adeC (Adenine deaminase), Bacillus subtilis

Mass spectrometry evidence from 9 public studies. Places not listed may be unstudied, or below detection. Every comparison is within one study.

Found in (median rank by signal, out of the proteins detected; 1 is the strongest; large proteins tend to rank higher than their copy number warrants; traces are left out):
pellicle biofilm | #480 of 2500 (1 study)
spores and germinating cells | #730 of 1500 (1 study)
cultured cells | #800 of 1700 (6 studies, 620 to 1100)

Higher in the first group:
cytosolic fraction of Bacillus subtilis 168 carrying pRAG3::isaA grown in LB medium; subtilin-induced IsaA production (2 h) vs non-induced: quantified only in IsaA induced (n=3)

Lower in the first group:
Bacillus subtilis PY79 cells with clean deletion of rsbRA-rsbS and all other stressosome components; 3% ethanol (60 min) vs untreated, in stressosome deletion strain: 1.7-fold (n=3)
Bacillus subtilis PY79 cells with stop codons in rsbRA and rsbS and deletion of other stressosome components; 3% ethanol (60 min) vs untreated, in rsbRA/rsbS stop-codon strain: 1.5-fold (n=3)
Bacillus subtilis cultures grown in LB medium at 37 °C; 60 min at 54 °C vs before heat shock, ymcA deletion: 1.9-fold (n=3)